## Homo sapiens ACAD9 (Complex I assembly factor ACAD9, mitochondrial) (entries 1 to 246 of 986)

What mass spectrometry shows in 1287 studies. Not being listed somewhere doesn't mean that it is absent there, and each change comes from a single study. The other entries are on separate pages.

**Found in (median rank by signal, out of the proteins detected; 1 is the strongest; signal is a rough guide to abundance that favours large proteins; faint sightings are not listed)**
• H4 cells | rank 90 of 5100 (1 study)
• ACHN cells | rank 90 of 3400 (1 study)
• CD34+ bone marrow cells | rank 100 of 4100 (1 study)
• myoblasts | rank 71 of 2000 (1 study)
• iPSC-derived skeletal muscle cells | rank 69 of 1200 (1 study)
• UPMD2 cells | rank 110 of 3200 (1 study)
• myotubes | rank 110 of 2500 (3 studies, 110 to 1100)
• LS1034 cells | rank 210 of 7900 (1 study)
• H1975 cells | rank 140 of 3000 (1 study)
• kidney organoids | rank 200 of 4200 (1 study)
• NUGC-4 cells | rank 180 of 2300 (1 study)
• N/TERT-1 keratinocytes | rank 340 of 6900 (1 study)
• ECRF24 cells | rank 240 of 3300 (1 study)
• prostate tumor orthograft (Homo sapiens with Mus musculus) | rank 250 of 3000 (1 study)
• MKN45 cells | rank 230 of 2400 (1 study)
• low-grade serous ovarian cancer cells | rank 280 of 3400 (1 study)
• proximal tubular epithelial cells | rank 380 of 6400 (1 study)
• cervical squamous cell carcinoma cells | rank 380 of 6300 (1 study)
• KYSE-270 cells | rank 440 of 8300 (1 study)
• Caki-1 cells | rank 290 of 3400 (1 study)
• OCI-Ly1 cells | rank 460 of 7900 (1 study)
• SUIT-2 cells | rank 260 of 2500 (1 study)
• organotypic epidermis | rank 430 of 6700 (1 study)
• AML blasts | rank 420 of 5800 (2 studies, 130 to 700)
• bladder cancer cell lines | rank 390 of 4900 (1 study)
• iPSC-derived cardioids | rank 400 of 4600 (1 study)
• Huh7 cells (Homo sapiens with MERS coronavirus) | rank 500 of 6900 (1 study)
• SU.86.86 cells | rank 540 of 7900 (1 study)
• UPMM3 cells | rank 370 of 3200 (1 study)
• Caki-2 cells | rank 380 of 3300 (1 study)
• PL45 cells | rank 330 of 2500 (1 study)
• lung alveoli | rank 280 of 1700 (1 study)
• SaOS-2 cells | rank 560 of 7000 (1 study)
• OV231 cells | rank 600 of 7200 (1 study)
• MCF7 and T47D cells | rank 610 of 7400 (1 study)
• HBLAK cells | rank 360 of 2400 (1 study)
• COR-L24 cells | rank 680 of 8500 (1 study)
• Calu-3 cells | rank 630 of 7400 (2 studies, 260 to 1000)
• pancreatic ductal adenocarcinoma xenograft (Homo sapiens with Mus musculus) | rank 390 of 2800 (1 study)
• TT cells | rank 670 of 8100 (1 study)
• GP2d cells | rank 590 of 6200 (1 study)
• HPDE cells | rank 390 of 2500 (1 study)
• Calu-3 cells (Homo sapiens with Severe acute respiratory syndrome coronavirus 2) | rank 690 of 7400 (4 studies, 380 to 1000)
• kidney tubular epithelial cells | rank 800 of 9200 (1 study)
• HEK293T cells (Homo sapiens with Severe acute respiratory syndrome coronavirus 2) | rank 610 of 5200 (1 study)
• prefrontal cortex | rank 780 of 8500 (1 study)
• monocytes (Homo sapiens with Zika virus) | rank 450 of 2800 (1 study)
• mature scar | rank 320 of 1400 (1 study)
• SW1710 cells | rank 430 of 2500 (1 study)
• pancreatic cancer cell lines | rank 520 of 3500 (1 study)
• TEX cells | rank 720 of 6800 (1 study)
• Hs 766T cells | rank 460 of 2700 (1 study)
• A-498 cells | rank 640 of 5300 (2 studies, 250 to 1000)
• OVCAR-3 cells | rank 760 of 7300 (3 studies, 420 to 1400)
• SW1463 cells | rank 820 of 8600 (1 study)
• left atrium | rank 660 of 5300 (1 study)
• SW48 cells | rank 520 of 3400 (1 study)
• pancreatic cancer cells | rank 720 of 6300 (3 studies, 480 to 890)
• LNCaP AI cells | rank 750 of 6700 (1 study)
• PEO1 cells | rank 730 of 6300 (1 study)
• podocytes | rank 500 of 2900 (1 study)
• Hep3B2.1-7 cells | rank 750 of 6600 (1 study)
• A431 cells | rank 820 of 7900 (3 studies, 40 to 1100)
• adipocytes | rank 570 of 3700 (2 studies, 540 to 590)
• pancreatic tumor epithelium | rank 530 of 3200 (1 study)
• valve interstitial cells | rank 820 of 7600 (1 study)
• RH36 cells | rank 620 of 4300 (1 study)
• D283 Med cells | rank 930 of 9600 (1 study)
• right atrium | rank 700 of 5200 (2 studies, 680 to 720)
• cultured cancer cells | rank 880 of 8300 (1 study)
• OMM2.3 cells | rank 560 of 3300 (1 study)
• JJN-3 cells | rank 890 of 8400 (1 study)
• Huh7 cells (Homo sapiens with SARS coronavirus) | rank 780 of 6500 (1 study)
• synovial membrane | rank 810 of 7000 (1 study)
• liver spheroids | rank 590 of 3700 (2 studies, 560 to 630)
• CFPAC-1 cells | rank 470 of 2300 (1 study)
• pancreatic tumor | rank 860 of 7600 (3 studies, 510 to 2300)
• ovarian clear cell carcinoma cells | rank 780 of 6100 (1 study)
• THP-1 cells (Homo sapiens with Semliki Forest virus) | rank 700 of 4900 (1 study)
• HFE145 cells | rank 490 of 2400 (1 study)
• K029A cells | rank 810 of 6600 (1 study)
• prostate cancer cells | rank 850 of 7100 (3 studies, 710 to 1900)
• kidney tubulointerstitium | rank 830 of 6800 (1 study)
• MCF7-TR cells | rank 570 of 3100 (1 study)
• NALM-6 cells | rank 920 of 8100 (1 study)
• differentiated neural progenitor cells | rank 780 of 5900 (1 study)
• HSMM-C3 cells | rank 660 of 4100 (1 study)
• LNCaP cells | rank 730 of 5000 (8 studies, middle half 710 to 890)
• 293T cells (Homo sapiens with Severe acute respiratory syndrome coronavirus 2) | rank 910 of 7600 (1 study)
• patient-derived tumoroids | rank 860 of 6600 (1 study)
• left ventricle | rank 760 of 5000 (5 studies, 550 to 1700)
• Ewing sarcoma xenograft tumors (Homo sapiens with Mus musculus) | rank 800 of 5600 (1 study)
• UPMM2 cells | rank 590 of 3000 (1 study)
• Flp-In T-REx 293 cells | rank 990 of 8300 (1 study)
• bone marrow plasma cells | rank 770 of 4900 (2 studies, 560 to 970)
• differentiated neurons | rank 620 of 3200 (1 study)
• SNU-423 cells | rank 900 of 6600 (1 study)
• lung airway cells | rank 430 of 1500 (1 study)
• AMO-1 cells | rank 810 of 5300 (1 study)
• oocytes | rank 490 of 1900 (1 study)
• iPSC-derived neural cells | rank 1000 of 8300 (1 study)
• craniopharyngioma | rank 670 of 3600 (1 study)
• T24 cells | rank 850 of 5700 (3 studies, 750 to 1400)
• acute myeloid leukemia cells | rank 740 of 4300 (1 study)
• LS180 cells | rank 1200 of 11000 (1 study)
• gastric cancer cell lines | rank 980 of 7500 (1 study)
• MIA PaCa-2 cells | rank 810 of 5100 (13 studies, middle half 660 to 1100)
• NCI-H929 cells | rank 1100 of 8500 (1 study)
• myospheres | rank 570 of 2500 (1 study)
• PL-21 cells | rank 880 of 5700 (1 study)
• SK-MEL-28 cells | rank 970 of 7000 (2 studies, 760 to 1200)
• THP-1 macrophages (Homo sapiens with Vaccinia virus) | rank 1000 of 7200 (1 study)
• pancreatic islets | rank 900 of 5800 (2 studies, 670 to 1100)
• ML-2 cells | rank 900 of 5800 (1 study)
• colon organoids | rank 880 of 5400 (2 studies, 280 to 1500)
• SUIT-2.028 cells | rank 500 of 1700 (1 study)
• OCI-AML3 cells | rank 790 of 4300 (3 studies, 720 to 1200)
• retinal pigment epithelium | rank 1000 of 7100 (1 study)
• MEL202 R625G-DEG cells | rank 1100 of 7900 (1 study)
• lymphoblastoid cells | rank 730 of 3600 (2 studies, 570 to 880)
• glioblastoma stem cells | rank 660 of 2900 (2 studies, 450 to 870)
• Caco-2 cells | rank 940 of 6000 (4 studies, 800 to 1600)
• RT-112 cells | rank 620 of 2600 (1 study)
• PLB-985 cells | rank 940 of 5900 (1 study)
• stem cell-derived cardiomyocyte aggregates | rank 770 of 4000 (1 study)
• CD4+ CAR-T cells | rank 880 of 5100 (1 study)
• mesangial cells | rank 1000 of 6800 (1 study)
• mammary xenograft tumor (Homo sapiens with Mus musculus) | rank 1100 of 8100 (1 study)
• endothelial cells | rank 820 of 4300 (1 study)
• NCI-H660 cells | rank 1200 of 9500 (1 study)
• left ventricle myocardium | rank 660 of 2700 (2 studies, 620 to 700)
• temporal artery | rank 820 of 4200 (1 study)
• left atrial appendage | rank 590 of 2200 (1 study)
• fibroblastic foci | rank 460 of 1300 (1 study)
• 451Lu cells | rank 800 of 4000 (1 study)
• BT-20 cells | rank 990 of 6000 (2 studies, 540 to 1400)
• ARPE-19 cells | rank 1000 of 6600 (2 studies, 770 to 1300)
• kidney tubules | rank 910 of 5000 (1 study)
• CD34+ hematopoietic stem/progenitor cells | rank 1100 of 7000 (1 study)
• BE(2)-C cells | rank 1100 of 7400 (1 study)
• sputum | rank 670 of 2600 (1 study)
• BxPC-3 cells | rank 760 of 3300 (3 studies, 320 to 770)
• occipital artery | rank 850 of 4200 (1 study)
• BLM cells | rank 1200 of 7700 (1 study)
• PNT1A cells | rank 970 of 5300 (1 study)
• bile duct | rank 900 of 4600 (1 study)
• 1BR3-hTERT cells | rank 1100 of 7400 (1 study)
• right ventricle myocardium | rank 690 of 2600 (1 study)
• HCCLM3 cells | rank 1000 of 5800 (1 study)
• colon goblet cells | rank 1100 of 6800 (1 study)
• NCI-H838 cells | rank 750 of 3100 (1 study)
• GAMG cells | rank 1100 of 7000 (2 studies, 990 to 1300)
• HEL92.1.7 cells | rank 1000 of 5800 (1 study)
• iPSC-derived microglia | rank 940 of 4800 (4 studies, 740 to 1300)
• Huh7 cells | rank 1200 of 7200 (11 studies, middle half 790 to 2000)
• heart left ventricle | rank 760 of 3100 (5 studies, 580 to 1400)
• MDA-MB-468 cells | rank 1000 of 5600 (5 studies, 740 to 1700)
• kidney cortex | rank 940 of 4600 (2 studies, 910 to 960)
• tumor pericytes | rank 1000 of 5600 (1 study)
• astrocytes (Homo sapiens with Human immunodeficiency virus 1 with Severe acute respiratory syndrome coronavirus 2) | rank 1000 of 5600 (1 study)
• liver sinusoidal endothelial cells | rank 1100 of 6800 (1 study)
• fibroblasts (Homo sapiens with Human betaherpesvirus 5) | rank 1200 of 6900 (1 study)
• skin organoid epidermis | rank 1200 of 7100 (1 study)
• T-ALL cells | rank 970 of 4800 (2 studies, 930 to 1000)
• A549 cells (Homo sapiens with Human adenovirus C serotype 5) | rank 1100 of 5600 (1 study)
• glioblastoma primary cells | rank 800 of 3200 (1 study)
• urothelial tumoroids | rank 880 of 3800 (1 study)
• U-87 MG cells | rank 1000 of 5200 (4 studies, 570 to 1400)
• HL-60 cells | rank 970 of 4600 (6 studies, 750 to 2600)
• VM-Cub-1 cells | rank 700 of 2400 (1 study)
• KG-1 cells | rank 1100 of 6000 (1 study)
• HMC3 cells | rank 1300 of 8100 (2 studies, 1200 to 1400)
• SIG-M5 cells | rank 1100 of 5800 (1 study)
• astrocytes (Homo sapiens with Severe acute respiratory syndrome coronavirus 2) | rank 1100 of 5600 (1 study)
• SW480 cells | rank 1200 of 6700 (8 studies, middle half 980 to 1500)
• NB1 cells | rank 1300 of 8300 (2 studies, 870 to 1800)
• KURAMOCHI cells | rank 1000 of 5100 (1 study)
• peripheral blood leukemia cells | rank 1100 of 5600 (3 studies, 230 to 1300)
• Hs 578T cells | rank 1100 of 5600 (2 studies, 530 to 1700)
• Mono-Mac-6 cells | rank 1100 of 6000 (1 study)
• MM6 cells | rank 1100 of 5900 (1 study)
• MKL-1 cells (Homo sapiens with Merkel cell polyomavirus) | rank 930 of 3900 (1 study)
• KMS-34 cells | rank 1000 of 4700 (1 study)
• hepatic stellate cells | rank 1200 of 6400 (1 study)
• CD4+ T cells | rank 1300 of 7700 (2 studies, 840 to 1800)
• OCI-AML2 cells | rank 1100 of 5200 (2 studies, 1000 to 1200)
• OVSAHO cells | rank 1100 of 5000 (1 study)
• MDA-MB-435 cells | rank 680 of 2000 (1 study)
• iPSC-derived retinal pigment epithelium | rank 1300 of 7600 (1 study)
• myocardium | rank 800 of 2800 (1 study)
• Ewing sarcoma cells | rank 1300 of 7300 (1 study)
• RS4;11 cells | rank 1200 of 5800 (1 study)
• prostate cancer organoids | rank 1300 of 7100 (1 study)
• HFFF2 cells (Homo sapiens with Human betaherpesvirus 5) | rank 1200 of 6800 (1 study)
• WaGa cells (Homo sapiens with Merkel cell polyomavirus) | rank 980 of 4200 (1 study)
• neural stem cells | rank 1400 of 8400 (2 studies, 1300 to 1500)
• SD-1 cells | rank 1200 of 5700 (1 study)
• peripheral blood AML blasts | rank 1100 of 5500 (1 study)
• MCF-7 cells | rank 1000 of 4600 (33 studies, middle half 900 to 1400)
• Kasumi-1 cells | rank 1000 of 4500 (3 studies, 750 to 1100)
• Ishikawa cells | rank 1100 of 5400 (2 studies, 810 to 1400)
• pancreatic stellate cells | rank 1000 of 4200 (1 study)
• NIH:OVCAR-3 cells | rank 1100 of 4900 (1 study)
• iPSC-derived neuronal cells | rank 1400 of 7600 (1 study)
• right atrial appendage | rank 970 of 3900 (1 study)
• bone marrow leukemic blasts | rank 720 of 2200 (1 study)
• OKF6/TERT1 cells | rank 1000 of 4100 (1 study)
• KG-1a cells | rank 1200 of 6000 (1 study)
• 143B cells | rank 1000 of 4500 (1 study)
• T47D cells | rank 1000 of 4300 (8 studies, middle half 840 to 1300)
• HaCaT cells | rank 1100 of 4900 (6 studies, 1000 to 1500)
• LX-2 cells | rank 1300 of 7300 (2 studies, 1200 to 1500)
• enteroids | rank 1200 of 6300 (1 study)
• HT-29 cells | rank 1300 of 7100 (6 studies, 370 to 3200)
• U1 cells (Homo sapiens with Human immunodeficiency virus 1) | rank 1300 of 6400 (1 study)
• ovarian tumor | rank 1300 of 7300 (3 studies, 1300 to 2200)
• MM.1S cells | rank 1200 of 5600 (8 studies, middle half 1100 to 1300)
• lentoid bodies | rank 1500 of 8700 (1 study)
• exocrine pancreas | rank 1200 of 5800 (2 studies, 1100 to 1300)
• HaCaT cells (Homo sapiens with Human alphaherpesvirus 1) | rank 1200 of 5800 (1 study)
• 293T cells | rank 1200 of 5400 (2 studies, 910 to 1400)
• OE33 cells | rank 1100 of 4600 (2 studies, 1000 to 1100)
• hepatocytes | rank 950 of 3500 (7 studies, 420 to 1200)
• sperm | rank 920 of 3300 (8 studies, middle half 770 to 1200)
• cardiac microtissue | rank 910 of 3300 (1 study)
• 1321N1 cells | rank 1700 of 11000 (1 study)
• colorectal cancer organoids | rank 1300 of 6200 (3 studies, 720 to 1800)
• kidney | rank 1000 of 3900 (5 studies, 700 to 1700)
• THP-1 cells | rank 1100 of 4800 (17 studies, middle half 890 to 1200)
• DLD-1 cells | rank 1000 of 4200 (8 studies, middle half 710 to 1200)
• VCaP cells | rank 1300 of 6300 (2 studies, 710 to 1800)
• iPSC-derived astrocytes | rank 1300 of 6800 (4 studies, 480 to 2800)
• Merkel cell carcinoma xenograft tumor (Homo sapiens with Mus musculus) | rank 1700 of 11000 (1 study)
• placenta barrier model | rank 1400 of 7000 (1 study)
• pancreas | rank 1100 of 4500 (5 studies, 1000 to 1300)
• choroid plexus organoids | rank 1300 of 6300 (1 study)
• SKM-1 cells | rank 1300 of 6000 (1 study)
• limbal epithelial stem cells | rank 1000 of 4100 (1 study)
• MRC-5 cells | rank 1200 of 5900 (1 study)
• induced hepatocytes | rank 1200 of 5900 (1 study)
• iPSC-derived cardiac cells | rank 1400 of 6800 (1 study)
• mobilized peripheral blood CD34+ cells | rank 1500 of 8300 (1 study)
• HLE-B3 cells | rank 1100 of 4600 (1 study)
• A431/CCKBR cells | rank 980 of 3500 (1 study)
• KBM-7 cells | rank 1400 of 7500 (1 study)
• patient-derived glioblastoma cells | rank 1100 of 4100 (1 study)